CKB Creatine kinase B-type, Homo sapiens [P12277] (entries 1 to 243 of 1215)

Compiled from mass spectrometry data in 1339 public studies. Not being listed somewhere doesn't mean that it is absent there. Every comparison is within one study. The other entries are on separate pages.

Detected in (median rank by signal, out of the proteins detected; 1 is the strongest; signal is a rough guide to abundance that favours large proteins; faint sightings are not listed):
• Flp-In 293 cells [no. 2 of 7700 (1 study)]
• HEK293 Flp-In cells [no. 3 of 8400 (1 study)]
• amygdala [no. 2 of 1700 (1 study)]
• CA1 region of hippocampus [no. 5 of 5300 (1 study)]
• Purkinje cells [no. 4 of 3400 (1 study)]
• neural retina [no. 2 of 810 (1 study)]
• entorhinal cortex [no. 5 of 4800 (1 study)]
• differentiated neurons [no. 5 of 3200 (1 study)]
• cerebellum [no. 7 of 3700 (5 studies, 4 to 55)]
• premotor cortex [no. 8 of 3700 (1 study)]
• cerebral cortex [no. 10 of 4600 (6 studies, 4 to 27)]
• substantia nigra [no. 8 of 3200 (4 studies, 6 to 10)]
• 3D intestinal model (Homo sapiens with Entamoeba histolytica) [no. 5 of 1200 (1 study)]
• perirhinal cortex [no. 10 of 4900 (1 study)]
• cortical organoids [no. 11 of 4800 (5 studies, 7 to 140)]
• temporal cortex [no. 11 of 4800 (2 studies, 10 to 12)]
• occipital cortex [no. 10 of 3800 (1 study)]
• sensorimotor cortex [no. 10 of 3200 (1 study)]
• T-REx-293 cells [no. 15 of 7100 (2 studies, 14 to 16)]
• patient-derived glioblastoma cells [no. 12 of 4100 (1 study)]
• middle temporal gyrus [no. 11 of 3200 (1 study)]
• parietal cortex [no. 12 of 3700 (1 study)]
• retina [no. 13 of 4100 (2 studies, 3 to 23)]
• double-positive cells [no. 16 of 5800 (1 study)]
• frontal cortex [no. 12 of 3500 (6 studies, 8 to 29)]
• hippocampus [no. 14 of 4100 (4 studies, 5 to 23)]
• neural progenitor cells [no. 14 of 4000 (6 studies, 7 to 66)]
• SU-DIPGXIII cells [no. 12 of 2600 (1 study)]
• frontal lobe [no. 13 of 3000 (1 study)]
• differentiated neural progenitor cells [no. 19 of 5900 (1 study)]
• QBI-293 cells [no. 21 of 7000 (1 study)]
• prostate tumor xenograft [no. 10 of 1500 (1 study)]
• iPSC-derived dopaminergic neurons [no. 25 of 8800 (1 study)]
• Huh7 xenograft tumor (Homo sapiens with Mus musculus) [no. 18 of 4400 (1 study)]
• high-grade glioma [no. 16 of 3500 (2 studies, 15 to 17)]
• prostate tumor orthograft (Homo sapiens with Mus musculus) [no. 15 of 3000 (1 study)]
• LNCaP cells [no. 20 of 5000 (8 studies, middle half 9 to 35)]
• dentate gyrus [no. 20 of 4900 (1 study)]
• medial ganglionic eminence [no. 8 of 760 (1 study)]
• brain [no. 18 of 3800 (7 studies, 11 to 27)]
• olfactory bulb [no. 16 of 3000 (2 studies, 9 to 23)]
• A549-ACE2 cells [no. 21 of 5100 (1 study)]
• brainstem [no. 19 of 4000 (1 study)]
• cerebral organoids [no. 23 of 5400 (9 studies, middle half 21 to 46)]
• A549-ACE2 cells (Homo sapiens with Severe acute respiratory syndrome coronavirus 2) [no. 23 of 5200 (1 study)]
• COR-L24 cells [no. 30 of 8500 (1 study)]
• temporal lobe [no. 20 of 3800 (1 study)]
• hepatocyte-like cells [no. 19 of 3300 (1 study)]
• white matter [no. 15 of 2000 (6 studies, 12 to 29)]
• glioblastoma tumor [no. 19 of 3100 (1 study)]
• neurons [no. 26 of 5800 (1 study)]
• iPSC-derived cortical neurons [no. 26 of 5500 (2 studies, 24 to 29)]
• MKL-1 cells (Homo sapiens with Merkel cell polyomavirus) [no. 24 of 3900 (1 study)]
• HEK293 cells [no. 28 of 5300 (54 studies, middle half 18 to 48)]
• lateral ganglionic eminence [no. 11 of 770 (1 study)]
• 3D intestinal model [no. 13 of 1100 (1 study)]
• LGG275 astrocytoma cells [no. 29 of 5300 (1 study)]
• iPSC-derived neuronal cells [no. 35 of 7600 (1 study)]
• colon submucosa/wall [no. 22 of 3000 (1 study)]
• Merkel cell carcinoma xenograft tumor (Homo sapiens with Mus musculus) [no. 42 of 11000 (1 study)]
• neuroepithelial stem cells [no. 24 of 3200 (1 study)]
• dorsolateral prefrontal cortex [no. 23 of 2800 (1 study)]
• pluripotent stem cell-derived neurons [no. 28 of 4100 (1 study)]
• iPSC-derived neural cells [no. 40 of 8300 (1 study)]
• medulloblastoma tumor [no. 40 of 8300 (1 study)]
• PeTa cells [no. 27 of 3700 (1 study)]
• HEK293T cells [no. 32 of 4900 (49 studies, middle half 17 to 49)]
• choroid plexus organoids [no. 37 of 6300 (1 study)]
• iPSC-derived midbrain dopaminergic neurons [no. 40 of 6800 (2 studies, 28 to 53)]
• iPSC-derived neurons [no. 40 of 6800 (6 studies, 19 to 260)]
• medulla oblongata [no. 27 of 2900 (1 study)]
• dorsal subventricular zone [no. 14 of 770 (1 study)]
• WaGa cells (Homo sapiens with Merkel cell polyomavirus) [no. 34 of 4200 (1 study)]
• 22Rv1 cells [no. 39 of 5100 (9 studies, middle half 25 to 64)]
• glioblastoma cells [no. 33 of 3600 (7 studies, 17 to 1000)]
• GSC456 glioblastoma stem cells [no. 46 of 7000 (1 study)]
• HEK293T cells (Homo sapiens with Severe acute respiratory syndrome coronavirus 2) [no. 40 of 5200 (1 study)]
• induced neurons [no. 43 of 5900 (5 studies, 19 to 440)]
• HEK293T cells (Homo sapiens with Human immunodeficiency virus 1) [no. 16 of 800 (1 study)]
• teratoma [no. 36 of 3400 (1 study)]
• Expi293F cells [no. 37 of 3400 (1 study)]
• prostate [no. 32 of 2500 (5 studies, 18 to 69)]
• hepatic progenitor cells [no. 37 of 3400 (1 study)]
• cortical neurons [no. 30 of 2200 (1 study)]
• prefrontal cortex [no. 27 of 1600 (3 studies, 5 to 35)]
• medulloblastoma [no. 60 of 7700 (2 studies, 35 to 84)]
• rectal cancer [no. 44 of 4000 (1 study)]
• HEK293T cells (Homo sapiens with Human immunodeficiency virus 2) [no. 20 of 820 (1 study)]
• cerebellar cortex [no. 24 of 1100 (2 studies, 18 to 30)]
• IMR-32 cells [no. 40 of 3200 (1 study)]
• brain organoids (Homo sapiens with Oropouche virus) [no. 52 of 5200 (1 study)]
• Caco-2 cells [no. 49 of 4500 (7 studies, 6 to 240)]
• SK-N-BE(2)-C cells [no. 51 of 4700 (1 study)]
• glioma stem cells [no. 63 of 7000 (3 studies, 59 to 130)]
• striatum [no. 22 of 840 (1 study)]
• DU145 cells [no. 60 of 6200 (2 studies, 35 to 85)]
• stem cell-derived islets [no. 55 of 4700 (1 study)]
• ReN-derived astrocytes [no. 39 of 2300 (1 study)]
• right ventricle myocardium [no. 42 of 2600 (1 study)]
• 2-cell embryo [no. 65 of 6100 (1 study)]
• colon [no. 55 of 4300 (9 studies, middle half 33 to 96)]
• NB1 cells [no. 76 of 8300 (2 studies, 76 to 77)]
• Caco-2 cells (Homo sapiens with Severe acute respiratory syndrome coronavirus 2) [no. 60 of 5100 (4 studies, 43 to 210)]
• subplate [no. 25 of 830 (1 study)]
• left atrium [no. 64 of 5300 (1 study)]
• colorectal adenoma [no. 65 of 5200 (2 studies, 19 to 110)]
• LUHMES cells [no. 62 of 4700 (2 studies, 50 to 74)]
• colon mucosa [no. 56 of 3700 (4 studies, 15 to 150)]
• LNCaP-abl cells [no. 40 of 1900 (1 study)]
• neural stem cell spheroids [no. 48 of 2600 (1 study)]
• TT cells [no. 84 of 8100 (1 study)]
• 1321N1 cells [no. 99 of 11000 (1 study)]
• placenta barrier model [no. 80 of 7000 (1 study)]
• colon cancer cells [no. 75 of 6100 (1 study)]
• right atrium [no. 70 of 5200 (2 studies, 61 to 80)]
• germinal vesicle oocytes [no. 77 of 6000 (1 study)]
• SK-N-BE(2) cells (Homo sapiens with Human alphaherpesvirus 3) [no. 75 of 5600 (1 study)]
• cerebellar white matter [no. 30 of 890 (1 study)]
• seminal vesicle [no. 43 of 1800 (1 study)]
• VCaP cells [no. 80 of 6300 (2 studies, 70 to 90)]
• Huh7 cells (Homo sapiens with Poliovirus) [no. 43 of 1800 (1 study)]
• iPSC-derived midbrain progenitor cells [no. 86 of 6700 (1 study)]
• HEK293A cells [no. 70 of 4400 (1 study)]
• left ventricle myocardium [no. 56 of 2700 (3 studies, 48 to 100)]
• semen [no. 39 of 1300 (2 studies, 19 to 59)]
• appendix [no. 51 of 2000 (1 study)]
• pancreatic neuroendocrine neoplasm [no. 96 of 7000 (1 study)]
• Flp-In T-REx 293 cells [no. 100 of 8300 (1 study)]
• MEG-01 cells [no. 100 of 7300 (2 studies, 74 to 130)]
• LS180 cells [no. 120 of 11000 (1 study)]
• Huh7 cells (Homo sapiens with Zika virus) [no. 51 of 1800 (1 study)]
• hippocampal graft (Homo sapiens with Mus musculus) [no. 110 of 7600 (1 study)]
• pancreatic duct-like organoids [no. 90 of 5200 (2 studies, 50 to 130)]
• seminal plasma [no. 27 of 460 (2 studies, 19 to 35)]
• SH-SY5Y cells [no. 110 of 7100 (16 studies, middle half 78 to 380)]
• Huh7 cells (Homo sapiens with Dengue virus) [no. 54 of 1800 (1 study)]
• motor cortex [no. 72 of 3000 (1 study)]
• colon goblet cells [no. 110 of 6800 (1 study)]
• LNCaP AI cells [no. 110 of 6700 (1 study)]
• T47D cells [no. 74 of 3100 (3 studies, 58 to 2200)]
• 293T cells [no. 99 of 5400 (2 studies, 19 to 180)]
• spinal cord [no. 39 of 820 (1 study)]
• left ventricle [no. 97 of 5000 (5 studies, 49 to 200)]
• sperm [no. 70 of 2600 (9 studies, middle half 23 to 180)]
• ventricular zone [no. 70 of 2600 (1 study)]
• skeletal muscle organoids [no. 42 of 920 (1 study)]
• differentiated SH-SY5Y cells [no. 51 of 1300 (1 study)]
• hESC-derived organoids [no. 120 of 7200 (1 study)]
• lentoid bodies [no. 130 of 8700 (1 study)]
• HEL92.1.7 cells [no. 110 of 5800 (1 study)]
• soleus muscle [no. 99 of 4700 (2 studies, 59 to 140)]
• telencephalic organoids [no. 120 of 5900 (1 study)]
• intestinal organoid monolayers (Homo sapiens with microbial community) [no. 120 of 6300 (1 study)]
• MDA-MB-415 cells [no. 100 of 4000 (1 study)]
• mature monocyte-derived dendritic cells [no. 97 of 3800 (1 study)]
• monocyte-derived mature dendritic cells (Homo sapiens with Human alphaherpesvirus 1) [no. 99 of 3900 (1 study)]
• air-liquid interface bronchial epithelial cultures (Homo sapiens with Rhinovirus C) [no. 70 of 1900 (1 study)]
• mature monocyte-derived dendritic cells (Homo sapiens with human herpesvirus 1) [no. 99 of 3800 (1 study)]
• HAP1 cells [no. 140 of 7100 (11 studies, middle half 110 to 200)]
• SET-2 cells [no. 120 of 5900 (1 study)]
• heart left ventricle [no. 91 of 3100 (5 studies, 74 to 160)]
• monocyte-derived mature dendritic cells (Homo sapiens with Human alphaherpesvirus 2) [no. 100 of 3900 (1 study)]
• NCI-H660 cells [no. 160 of 9500 (1 study)]
• blastocyst [no. 130 of 5800 (1 study)]
• diffuse intrinsic pontine glioma cells [no. 86 of 2600 (1 study)]
• epiretinal membrane [no. 59 of 1200 (1 study)]
• iPSC-derived astrocytes (Homo sapiens with JC polyomavirus) [no. 150 of 7600 (1 study)]
• mature monocyte-derived dendritic cells (Homo sapiens with human herpesvirus 2) [no. 110 of 3800 (1 study)]
• H1299 cells [no. 160 of 7300 (3 studies, 41 to 230)]
• induced hepatocytes [no. 140 of 5900 (1 study)]
• brain capillary [no. 36 of 390 (1 study)]
• Huh-7 Lunet cells [no. 95 of 2700 (1 study)]
• brainstem organoids [no. 100 of 3000 (1 study)]
• CHLA-266 cells [no. 97 of 2700 (1 study)]
• HEL cells [no. 140 of 5500 (1 study)]
• neural stem cells [no. 170 of 8400 (2 studies, 42 to 300)]
• pluripotent stem cells [no. 140 of 5600 (1 study)]
• kidney tubulointerstitium [no. 160 of 6800 (1 study)]
• brain parenchyma [no. 46 of 570 (1 study)]
• 293T cells (Homo sapiens with Severe acute respiratory syndrome coronavirus 2) [no. 170 of 7600 (1 study)]
• HCT116 cells [no. 150 of 5300 (33 studies, middle half 85 to 220)]
• NCI-H838 cells [no. 120 of 3100 (1 study)]
• neuroblastoma cells [no. 82 of 1600 (3 studies, 57 to 170)]
• H4 neuroglioma cells [no. 120 of 3500 (1 study)]
• monocyte-derived mature dendritic cells [no. 130 of 3900 (1 study)]
• K562 cells [no. 160 of 5900 (23 studies, middle half 120 to 210)]
• HepAD38 cells [no. 140 of 4400 (1 study)]
• iPSC-derived cardiac cells [no. 180 of 6800 (1 study)]
• iPSC-derived cardiomyocytes [no. 150 of 4600 (8 studies, middle half 75 to 180)]
• KYSE-270 cells [no. 200 of 8300 (1 study)]
• trophectoderm-like cells [no. 210 of 8600 (1 study)]
• RD cells (Homo sapiens with Enterovirus A71) [no. 120 of 2600 (1 study)]
• colorectal tumor [no. 150 of 4000 (5 studies, 90 to 320)]
• uterosacral ligament [no. 68 of 870 (1 study)]
• inner limiting membrane [no. 60 of 670 (1 study)]
• iPSC-derived microglia [no. 190 of 6700 (2 studies, 100 to 290)]
• pancreatic β-like cell spheroids [no. 120 of 2400 (1 study)]
• OVCAR-3 cells [no. 210 of 7300 (3 studies, 160 to 2400)]
• intrahepatic cholangiocarcinoma cell lines [no. 120 of 2700 (1 study)]
• adrenal medulla [no. 120 of 2400 (1 study)]
• epithelial cells [no. 130 of 2900 (1 study)]
• ME-1 cells [no. 190 of 5800 (1 study)]
• urinary bladder [no. 140 of 3100 (2 studies, 44 to 240)]
• iPSC-derived cardiomyocyte differentiation culture [no. 170 of 4400 (1 study)]
• NIH:OVCAR-3 cells [no. 180 of 4900 (1 study)]
• nasal epithelium ALI culture [no. 170 of 4300 (1 study)]
• mitral valve [no. 150 of 3000 (1 study)]
• meninges [no. 140 of 2800 (2 studies, 69 to 220)]
• naive pluripotent stem cells [no. 180 of 4300 (1 study)]
• cardiac organoids [no. 200 of 5200 (2 studies, 190 to 210)]
• Huh7 cells (Homo sapiens with SARS coronavirus) [no. 220 of 6500 (1 study)]
• HGEK-16 gingival keratinocytes (Homo sapiens with Aggregatibacter actinomycetemcomitans) [no. 160 of 3300 (1 study)]
• type 1 skeletal muscle fibers [no. 120 of 1900 (1 study)]
• BE(2)-C cells [no. 210 of 5400 (2 studies, 120 to 290)]
• iris [no. 150 of 2800 (1 study)]
• cortical plate [no. 140 of 2600 (1 study)]
• oocytes [no. 120 of 1900 (1 study)]
• HGEK-16 gingival keratinocytes (Homo sapiens with Aggregatibacter aphrophilus) [no. 170 of 3300 (1 study)]
• OVCAR-8 cells [no. 230 of 6000 (3 studies, 200 to 450)]
• embryoid bodies [no. 250 of 7200 (1 study)]
• CHP-212 cells [no. 130 of 1900 (1 study)]
• femoral artery [no. 180 of 3600 (1 study)]
• temporal artery [no. 190 of 4200 (1 study)]
• amnion [no. 140 of 2100 (1 study)]
• trophoblast stem cells [no. 220 of 5200 (2 studies, 200 to 230)]
• induced pluripotent stem cells [no. 250 of 7000 (20 studies, middle half 190 to 430)]
• Huh7 cells [no. 250 of 6500 (14 studies, middle half 120 to 390)]
• ChiPS4 cells [no. 190 of 3900 (1 study)]
• interventricular septum [no. 230 of 5400 (1 study)]
• umbilical artery [no. 70 of 500 (1 study)]
• Kasumi-1 cells [no. 210 of 4500 (3 studies, 140 to 250)]
• adrenal gland [no. 250 of 6300 (3 studies, 230 to 380)]
• cultured adipocytes [no. 250 of 6000 (1 study)]
• occipital artery [no. 210 of 4200 (1 study)]
• nasal epithelium ALI culture (Homo sapiens with Severe acute respiratory syndrome coronavirus 2) [no. 210 of 4300 (1 study)]
• LP-1 cells [no. 290 of 8100 (1 study)]
• synovial fibroblasts [no. 210 of 4100 (2 studies, 150 to 260)]
• iPSC-derived astrocytes [no. 270 of 6800 (4 studies, 26 to 540)]
• small airway [no. 170 of 2600 (1 study)]
• myocardium [no. 180 of 2800 (1 study)]
• glioblastoma stem cells [no. 180 of 2900 (2 studies, 25 to 330)]
• lung adenocarcinoma cells [no. 280 of 7100 (2 studies, 230 to 330)]
• HGEK-16 gingival keratinocytes (Homo sapiens with Aggregatibacter aphrophilus with Aggregatibacter actinomycetemcomitans) [no. 190 of 3300 (1 study)]